== Baculoviral IAP repeat containing 6 (BIRC6) in Chlorocebus sabaeus ==

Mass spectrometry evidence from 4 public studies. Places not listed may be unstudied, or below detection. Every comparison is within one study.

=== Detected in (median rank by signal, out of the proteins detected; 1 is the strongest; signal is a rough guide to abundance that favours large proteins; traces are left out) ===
• Vero E6 cells (Chlorocebus sabaeus with Severe acute respiratory syndrome coronavirus 2)	#2000 of 4400 (3 studies, 1600 to 2400)
• Vero E6 cells	#2200 of 5100 (2 studies, 1900 to 2400)
• COS-7 cells	#4100 of 7900 (1 study)